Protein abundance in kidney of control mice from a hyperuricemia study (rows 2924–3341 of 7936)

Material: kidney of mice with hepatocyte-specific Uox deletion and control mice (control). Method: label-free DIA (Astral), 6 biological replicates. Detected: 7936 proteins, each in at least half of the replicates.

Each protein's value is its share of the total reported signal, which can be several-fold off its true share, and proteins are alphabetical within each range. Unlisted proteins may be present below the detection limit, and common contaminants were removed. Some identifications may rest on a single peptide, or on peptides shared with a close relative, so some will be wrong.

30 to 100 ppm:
gene	protein
1600014C10Rik	RIKEN cDNA 1600014C10 gene
Aak1	AP2-associated protein kinase 1
Aamdc	Mth938 domain-containing protein
Aamp	Angio-associated migratory protein
Abcd4	Lysosomal cobalamin transporter ABCD4
Acat3	Acetyl-Coenzyme A acetyltransferase 3
Acbd5	Acyl-CoA-binding domain-containing protein 5
Acsl4	Long-chain-fatty-acid--CoA ligase 4
Acsl5	Long-chain-fatty-acid--CoA ligase 5
Agfg2	Arf-GAP domain and FG repeat-containing protein 2
Akap9	A-kinase anchor protein 9
Alcam	CD166 antigen
Ampd2	AMP deaminase 2
Amy2a5	Pancreatic alpha-amylase 2a5
Ank1	Ankyrin-1
Ap3m1	AP-3 complex subunit mu-1
Apoc3	Apolipoprotein C-III
Arfgap1	ADP-ribosylation factor GTPase-activating protein 1
Arfgap3	ADP-ribosylation factor GTPase-activating protein 3
Arfgef1	Brefeldin A-inhibited guanine nucleotide-exchange protein 1
Arglu1	Arginine and glutamate-rich protein 1
Arhgef1	Rho guanine nucleotide exchange factor 1
Arhgef12	Rho guanine nucleotide exchange factor 12
Asb9	Ankyrin repeat and SOCS box protein 9
Aspscr1	Tether containing UBX domain for GLUT4
Atg7	Ubiquitin-like modifier-activating enzyme ATG7
Atl2	Atlastin-2
Atp2b4	Plasma membrane calcium-transporting ATPase 4
Azgp1	Zinc-alpha-2-glycoprotein
B3gat3	Galactosylgalactosylxylosylprotein 3-beta-glucuronosyltransferase 3
Baiap2	BAR/IMD domain-containing adapter protein 2
Bcs1l	Mitochondrial chaperone BCS1
Bet1l	BET1-like protein
Bin1	Myc box-dependent-interacting protein 1
Bola1	BolA-like protein 1
Bola2	BolA-like protein 2
Brcc3	Lys-63-specific deubiquitinase BRCC36
Brip1os	4632419I22Rik protein
Brk1	Protein BRICK1
Btd	Biotinidase
Ca4	Carbonic anhydrase 4
Cars1	Cysteine--tRNA ligase, cytoplasmic
Casp6	Caspase-6
Cav1	Caveolin-1
Ccar2	Cell cycle and apoptosis regulator protein 2
Ccdc127	Coiled-coil domain-containing protein 127
Ccdc22	Coiled-coil domain-containing protein 22
Ccdc51	Mitochondrial potassium channel
Ccnb3	G2/mitotic-specific cyclin-B3
Ccz1	Vacuolar fusion protein CCZ1 homolog
Cd38	ADP-ribosyl cyclase/cyclic ADP-ribose hydrolase 1
Cd74	H-2 class II histocompatibility antigen gamma chain
Cdc5l	Cell division cycle 5-like protein
Cdh2	Cadherin-2
Cdk18	Cyclin-dependent kinase 18
Cdk4	Cyclin-dependent kinase 4
Celf1	CUGBP Elav-like family member 1
Chchd7	Coiled-coil-helix-coiled-coil-helix domain-containing protein 7
Chd4	Chromodomain-helicase-DNA-binding protein 4
Chmp1a	Charged multivesicular body protein 1a
Chmp1b1	Charged multivesicular body protein 1B1
Chmp3	Charged multivesicular body protein 3
Chrna4	Neuronal acetylcholine receptor subunit alpha-4
Ciao2b	Cytosolic iron-sulfur assembly component 2B
Ciapin1	Anamorsin
Ckap5	Cytoskeleton-associated protein 5
Clasp1	CLIP-associating protein 1
Clcn3	H(+)/Cl(-) exchange transporter 3
Cnbp	CCHC-type zinc finger nucleic acid binding protein
Cnpy4	Protein canopy homolog 4
Cnrip1	CB1 cannabinoid receptor-interacting protein 1
Cog4	Conserved oligomeric Golgi complex subunit 4
Col6a6	Collagen alpha-6(VI) chain
Copg2	Coatomer subunit gamma-2
Coq10a	Coenzyme Q10A
Coq3	Ubiquinone biosynthesis O-methyltransferase, mitochondrial
Coq8b	Atypical kinase COQ8B, mitochondrial
Cox14	Cytochrome c oxidase assembly protein COX14
Cox7a2l	Cytochrome c oxidase subunit 7A2-like, mitochondrial
Cpsf2	Cleavage and polyadenylation specificity factor subunit 2
Crym	Ketimine reductase mu-crystallin
Cryzl1	Quinone oxidoreductase-like protein 1
Ctbp2	C-terminal-binding protein 2
Ctnnd2	Catenin delta-2
Ctsf	Cathepsin F
Cul2	Cullin-2
Cuta	Protein CutA
Cwh43	PGAP2-interacting protein
Cxadr	Coxsackievirus and adenovirus receptor homolog
Cyfip2	Cytoplasmic FMR1-interacting protein 2
Dcaf11	DDB1- and CUL4-associated factor 11
Ddi2	Protein DDI1 homolog 2
Ddo	D-aspartate oxidase
Ddrgk1	DDRGK domain-containing protein 1
Ddx39a	ATP-dependent RNA helicase DDX39A
Ddx3y	ATP-dependent RNA helicase DDX3Y
Ddx6	Probable ATP-dependent RNA helicase DDX6
Denr	Density-regulated protein
Derl1	Derlin-1
Dhrs7	Dehydrogenase/reductase SDR family member 7
Dnajc5	DnaJ homolog subfamily C member 5
Dock9	Dedicator of cytokinesis protein 9
Dpyd	Dihydropyrimidine dehydrogenase [NADP(+)]
Dpysl3	Dihydropyrimidinase-related protein 3
Drg2	Developmentally-regulated GTP-binding protein 2
Dtd1	D-aminoacyl-tRNA deacylase 1
Dyrk1a	Dual specificity tyrosine-phosphorylation-regulated kinase 1A
Ecpas	Proteasome adapter and scaffold protein ECM29
Eef1e1	Eukaryotic translation elongation factor 1 epsilon-1
Efhd1	EF-hand domain-containing protein D1
Efnb1	Ephrin-B1
Efr3a	Protein EFR3 homolog A
Emc10	ER membrane protein complex subunit 10
Epb42	Protein 4.2
Erbin	Erbin
Erg28	Ergosterol biosynthetic protein 28 homolog
Ergic3	Endoplasmic reticulum-Golgi intermediate compartment protein 3
Ero1a	ERO1-like protein alpha
Esyt1	Extended synaptotagmin-1
Evi5	Ecotropic viral integration site 5 protein
Exoc1	Exocyst complex component 1
Exoc2	Exocyst complex component 2
Exoc5	Exocyst complex component 5
Exosc1	Exosome complex component CSL4
F8a1	40-kDa huntingtin-associated protein
Fabp7	Fatty acid-binding protein, brain
Fam8a1	RDD domain-containing protein
Fam91a1	Protein FAM91A1
Farp1	FERM, ARHGEF and pleckstrin domain-containing protein 1
Fbln5	Fibulin-5
Fcsk	L-fucose kinase
Fdps	Farnesyl pyrophosphate synthase
Flad1	FAD synthase
Flvcr2	Choline/ethanolamine transporter FLVCR2
Fmo5	Flavin-containing monooxygenase 5
Fnbp1l	Formin-binding protein 1-like
Fnta	Protein farnesyltransferase/geranylgeranyltransferase type-1 subunit alpha
Foxred1	FAD-dependent oxidoreductase domain-containing protein 1
Fryl	FRY like transcription coactivator
Fuom	Fucose mutarotase
Fut9	4-galactosyl-N-acetylglucosaminide 3-alpha-L-fucosyltransferase 9
Galnt14	Polypeptide N-acetylgalactosaminyltransferase 14
Galnt2	Polypeptide N-acetylgalactosaminyltransferase 2
Galnt3	Polypeptide N-acetylgalactosaminyltransferase 3
Gba1	Lysosomal acid glucosylceramidase
Gbp7	Guanylate-binding protein 7
Gda	Guanine deaminase
Glb1l	Beta-galactosidase-1-like protein
Glrx2	Glutaredoxin-2, mitochondrial
Gmds	GDP-mannose 4,6 dehydratase
Gnpnat1	Glucosamine 6-phosphate N-acetyltransferase
Gns	N-acetylglucosamine-6-sulfatase
Golga1	Golgin subfamily A member 1
Golgb1	Golgb1 protein
Gpam	Glycerol-3-phosphate acyltransferase 1, mitochondrial
Gpt	Alanine aminotransferase 1
Gramd1b	Protein Aster-B
Gtf2i	General transcription factor II-I
Gvin1	Interferon-induced very large GTPase 1
Gyg1	Glycogenin-1
Hars2	Histidine--tRNA ligase, mitochondrial
Hccs	Holocytochrome c-type synthase
Hdac11	Histone deacetylase 11
Hexa	Beta-hexosaminidase subunit alpha
Hnrnpa0	Heterogeneous nuclear ribonucleoprotein A0
Hnrnpdl	Heterogeneous nuclear ribonucleoprotein D-like
Hspa12b	Heat shock 70 kDa protein 12B
Htatsf1	17S U2 SnRNP complex component HTATSF1
Htr7	5-hydroxytryptamine receptor 7
Hydin	Hydrocephalus-inducing protein
Ibtk	Inhibitor of Bruton tyrosine kinase
Icam2	Intercellular adhesion molecule 2
Ifit3	Interferon-induced protein with tetratricopeptide repeats 3
Ighv14-3	Immunoglobulin heavy variable V14-3
Igkv12-41	Immunoglobulin kappa chain variable 12-41
Igkv2-109	Immunoglobulin kappa variable 2-109
Igkv2-137	Immunoglobulin kappa chain variable 2-137
Igkv3-2	Immunoglobulin kappa variable 3-2
Igkv4-91	Immunoglobulin kappa chain variable 4-91
Igkv5-48	Immunoglobulin kappa variable 5-48
Itgb5	Integrin beta-5
Itih3	Inter-alpha-trypsin inhibitor heavy chain H3
Itm2b	Integral membrane protein 2B
Jagn1	Protein jagunal homolog 1
Kcnj10	ATP-sensitive inward rectifier potassium channel 10
Kpna3	Importin subunit alpha-4
Ktn1	Kinectin
L1cam	Neural cell adhesion molecule L1
Lama1	Laminin subunit alpha-1
Lamtor1	Ragulator complex protein LAMTOR1
Lamtor2	Ragulator complex protein LAMTOR2
Lclat1	Lysocardiolipin acyltransferase 1
Lcn2	Neutrophil gelatinase-associated lipocalin
Lrrc19	Leucine-rich repeat-containing protein 19
Lrrc40	Leucine-rich repeat-containing protein 40
Lsm2	U6 snRNA-associated Sm-like protein LSm2
Luc7l2	Putative RNA-binding protein Luc7-like 2
Lztfl1	Leucine zipper transcription factor-like protein 1
Map4	Microtubule-associated protein 4
Mboat7	Membrane-bound acylglycerophosphatidylinositol O-acyltransferase MBOAT7
Mcur1	Mitochondrial calcium uniporter regulator 1
Me2	NAD-dependent malic enzyme, mitochondrial
Mettl27	Methyltransferase like 27
Mia3	Transport and Golgi organization protein 1 homolog
Mndal	Myeloid cell nuclear differentiation antigen-like protein
Mocs2	Molybdopterin synthase sulfur carrier subunit
Mocs2	Molybdopterin synthase sulfur carrier subunit
Mrc2	C-type mannose receptor 2
Mrpl16	Large ribosomal subunit protein uL16m
Mrpl20	Large ribosomal subunit protein bL20m
Mrpl32	Large ribosomal subunit protein bL32m
Mrpl33	Large ribosomal subunit protein bL33m
Mrpl41	Large ribosomal subunit protein mL41
Mrpl49	Large ribosomal subunit protein mL49
Mrpl51	Large ribosomal subunit protein mL51
Mrpl57	Large ribosomal subunit protein mL63
Mrps25	Small ribosomal subunit protein mS25
Mrps30	Large ribosomal subunit protein mL65
Msmo1	Methylsterol monooxygenase 1
Mtdh	Protein LYRIC
Mtrex	Exosome RNA helicase MTR4
Mttp	Microsomal triglyceride transfer protein large subunit
Mvk	Mevalonate kinase
Myadm	Myeloid-associated differentiation marker
Mybbp1a	Myb-binding protein 1A
Naa40	N-alpha-acetyltransferase 40
Ncoa7	Nuclear receptor coactivator 7
Ncstn	Nicastrin
Ndufaf7	Protein arginine methyltransferase NDUFAF7, mitochondrial
Nmnat3	Nicotinamide/nicotinic acid mononucleotide adenylyltransferase 3
Nmral1	NmrA-like family domain-containing protein 1
Nolc1	Nucleolar and coiled-body phosphoprotein 1
Nop56	Nucleolar protein 56
Nox4	NADPH oxidase 4
Nploc4	Nuclear protein localization protein 4 homolog
Nudcd2	NudC domain-containing protein 2
Nudt3	Diphosphoinositol polyphosphate phosphohydrolase 1
Nudt7	Peroxisomal coenzyme A diphosphatase NUDT7
Nup58	Nucleoporin p58/p45
Ocln	Occludin
Ogfod3	2-oxoglutarate and iron-dependent oxygenase domain-containing protein 3
Ogfr	Opioid growth factor receptor
Osbpl11	Oxysterol-binding protein-related protein 11
Osbpl3	Oxysterol-binding protein-related protein 3
Oxld1	Oxidoreductase-like domain-containing protein 1
P4ha1	Prolyl 4-hydroxylase subunit alpha-1
Pabpc4	Polyadenylate-binding protein
Pacs2	Phosphofurin acidic cluster sorting protein 2
Paip1	Polyadenylate-binding protein-interacting protein 1
Pak4	Serine/threonine-protein kinase PAK 4
Pals1	Protein PALS1
Pam16	Mitochondrial import inner membrane translocase subunit TIM16
Pard6b	Partitioning defective 6 homolog beta
Parp3	Protein mono-ADP-ribosyltransferase PARP3
Parvb	Beta-parvin
Pcdh1	Protocadherin 1
Pctp	Phosphatidylcholine transfer protein
Pdlim7	PDZ and LIM domain protein 7
Pelo	Protein pelota homolog
Pfdn6	Prefoldin subunit 6
Pgghg	Protein-glucosylgalactosylhydroxylysine glucosidase
Pik3c2a	Phosphatidylinositol 4-phosphate 3-kinase C2 domain-containing subunit alpha
Pip4p2	Type 2 phosphatidylinositol 4,5-bisphosphate 4-phosphatase
Pisd	Phosphatidylserine decarboxylase proenzyme, mitochondrial
Plekhf2	Pleckstrin homology domain-containing family F member 2
Plin3	Perilipin-3
Plpp3	Phospholipid phosphatase 3
Plscr1	Phospholipid scramblase 1
Plxdc2	Plexin domain-containing protein 2
Pml	Protein PML
Pnkp	Bifunctional polynucleotide phosphatase/kinase
Pnpla8	Calcium-independent phospholipase A2-gamma
Polr2a	DNA-directed RNA polymerase II subunit RPB1
Polr2b	DNA-directed RNA polymerase II subunit RPB2
Ppm1f	Protein phosphatase 1F
Ppme1	Protein phosphatase methylesterase 1
Ppp3ca	Protein phosphatase 3 catalytic subunit alpha
Prcp	Lysosomal Pro-X carboxypeptidase
Prkacb	cAMP-dependent protein kinase catalytic subunit beta
Prkcd	Protein kinase C delta type
Prkra	Interferon-inducible double-stranded RNA-dependent protein kinase activator A
Prpf31	U4/U6 small nuclear ribonucleoprotein Prp31
Prxl2b	Prostamide/prostaglandin F synthase
Psme4	Proteasome activator complex subunit 4
Psph	Phosphoserine phosphatase
Ptgs1	Prostaglandin G/H synthase 1
Pth1r	Parathyroid hormone/parathyroid hormone-related peptide receptor
Ptpmt1	Phosphatidylglycerophosphatase and protein-tyrosine phosphatase 1
Qki	KH domain-containing RNA-binding protein QKI
Rab11fip3	Rab11 family-interacting protein 3
Rab22a	Ras-related protein Rab-22A
Rab9a	Ras-related protein Rab-9A
Rassf8	Ras association domain-containing protein 8
Rbm39	RNA-binding protein 39
Rcc1l	RCC1-like G exchanging factor-like protein
Retnlg	Resistin-like gamma
Retreg1	Reticulophagy regulator 1
Rigi	Antiviral innate immune response receptor RIG-I
Rmc1	Regulator of MON1-CCZ1 complex
Rmdn2	Regulator of microtubule dynamics protein 2
Rnf114	E3 ubiquitin-protein ligase RNF114
Rogdi	Protein rogdi homolog
Rraga	Ras-related GTP-binding protein A
Ryr1	Ryanodine receptor 1
S100a4	Protein S100-A4
Sae1	SUMO-activating enzyme subunit 1
Sart3	Spliceosome associated factor 3, U4/U6 recycling protein
Scamp1	Secretory carrier-associated membrane protein 1
Sccpdh	Saccharopine dehydrogenase-like oxidoreductase
scFv	ScFv 6H8 protein
Sdhaf2	Succinate dehydrogenase assembly factor 2, mitochondrial
Sec14l3	SEC14-like 3 (S. cerevisiae)
Sec23ip	SEC23-interacting protein
Sec24a	Protein transport protein Sec24A
Sec24b	Sec24 related gene family, member B (S. cerevisiae)
Sec61g	Protein transport protein Sec61 subunit gamma
Sec63	Translocation protein SEC63 homolog
Selenoo	Protein adenylyltransferase SelO, mitochondrial
Selenop	Selenoprotein P
Sema4d	Semaphorin-4D
Sephs1	Selenide, water dikinase 1
Septin4	Septin-4
Serpinf2	Alpha-2-antiplasmin
Sh2b1	SH2B adapter protein 1
Sh3gl1	Endophilin-A2
Sirt3	NAD-dependent protein deacetylase sirtuin-3
Slc15a2	Solute carrier family 15 member 2
Slc16a10	Monocarboxylate transporter 10
Slc16a2	Monocarboxylate transporter 8
Slc16a7	Monocarboxylate transporter 2
Slc17a1	Sodium-dependent phosphate transport protein 1
Slc25a17	Peroxisomal membrane protein PMP34
Slc25a24	Mitochondrial adenyl nucleotide antiporter SLC25A24
Slc25a36	Solute carrier family 25 member 36
Slc2a8	Solute carrier family 2, facilitated glucose transporter member 8
Slc30a9	Proton-coupled zinc antiporter SLC30A9, mitochondrial
Slc51b	Organic solute transporter subunit beta
Smap1	Stromal membrane-associated protein 1
Smchd1	Structural maintenance of chromosomes flexible hinge domain-containing protein 1
Smim20	Small integral membrane protein 20
Smim8	Small integral membrane protein 8
Sms	Spermine synthase
Smu1	WD40 repeat-containing protein SMU1
Snap29	Synaptosomal-associated protein 29
Snrpa1	U2 small nuclear ribonucleoprotein A'
Snrpe	Small nuclear ribonucleoprotein E
Snx4	Sorting nexin-4
Snx7	Sorting nexin-7
Sp100	Nuclear autoantigen Sp-100
Spns1	Protein spinster homolog 1
Spp2	Secreted phosphoprotein 24
Srebf1	Sterol regulatory element-binding protein 1
Srprb	Signal recognition particle receptor subunit beta
Srr	Serine racemase
Srsf11	Serine and arginine-rich splicing factor 11
Ssrp1	FACT complex subunit SSRP1
Strn3	Striatin-3
Stx4	Syntaxin-4
Stxbp4	Syntaxin-binding protein 4
Supt5h	Transcription elongation factor SPT5
Tamm41	Phosphatidate cytidylyltransferase, mitochondrial
Tbl2	Transducin beta-like protein 2
Tcerg1	Transcription elongation regulator 1
Tes	Testin
Tfb1m	Dimethyladenosine transferase 1, mitochondrial
Tfrc	Transferrin receptor protein 1
Thap4	Peroxynitrite isomerase THAP4
Thbs1	Thrombospondin-1
Them4	Acyl-coenzyme A thioesterase THEM4
Thumpd1	THUMP domain-containing protein 1
Thy1	Thy-1 membrane glycoprotein
Timp3	Metalloproteinase inhibitor 3
Tle3	Transducin-like enhancer protein 3
Tm9sf1	Transmembrane 9 superfamily member 1
Tmem109	Voltage-gated monoatomic cation channel TMEM109
Tmem175	Endosomal/lysosomal proton channel TMEM175
Tmem214	Transmembrane protein 214
Tmx3	Protein disulfide-isomerase TMX3
Top2b	DNA topoisomerase 2-beta
Trappc13	Trafficking protein particle complex subunit 13
Trim47	E3 ubiquitin-protein ligase TRIM47
Trip11	Thyroid hormone receptor interactor 11
Tsc22d1	TSC22 domain family protein 1
Tsnax	Translin-associated protein X
Ttc1	Tetratricopeptide repeat protein 1
Tubb6	Tubulin beta-6 chain
U2surp	U2 snRNP-associated SURP motif-containing protein
Uap1	UDP-N-acetylhexosamine pyrophosphorylase
Ube2g1	Ubiquitin-conjugating enzyme E2 G1
Ube2o	(E3-independent) E2 ubiquitin-conjugating enzyme UBE2O
Ube3c	Ubiquitin-protein ligase E3C
Ube4a	Ubiquitin conjugation factor E4 A
Ublcp1	Ubiquitin-like domain-containing CTD phosphatase 1
Ubqln2	Ubiquilin-2
Ubr4	E3 ubiquitin-protein ligase UBR4
Ubtf	Nucleolar transcription factor 1
Uchl5	Ubiquitin carboxyl-terminal hydrolase isozyme L5
Uckl1	Uridine-cytidine kinase-like 1
Ufd1	Ubiquitin recognition factor in ER-associated degradation protein 1
Ugt1a10	UDP-glucuronosyltransferase
Ugt2b34	UDP-glucuronosyltransferase
Usp4	Ubiquitin carboxyl-terminal hydrolase 4
Vamp5	Vesicle-associated membrane protein 5
Vars2	Valine--tRNA ligase, mitochondrial
Vmp1	Vacuole membrane protein 1
Vps25	Vacuolar protein-sorting-associated protein 25
Vps26b	Vacuolar protein sorting-associated protein 26B
Vps35l	VPS35 endosomal protein-sorting factor-like
Vps45	Vacuolar protein sorting-associated protein 45
Vti1b	Vesicle transport through interaction with t-SNAREs homolog 1B
Washc5	WASH complex subunit 5
Wdr91	WD repeat-containing protein 91
Wdtc1	WD and tetratricopeptide repeats protein 1
Xpnpep3	Xaa-Pro aminopeptidase 3
Zcchc8	Zinc finger CCHC domain-containing protein 8
Zfyve1	Zinc finger FYVE domain-containing protein 1
Zhx3	Zinc fingers and homeoboxes protein 3
Znf22	Zinc finger protein 22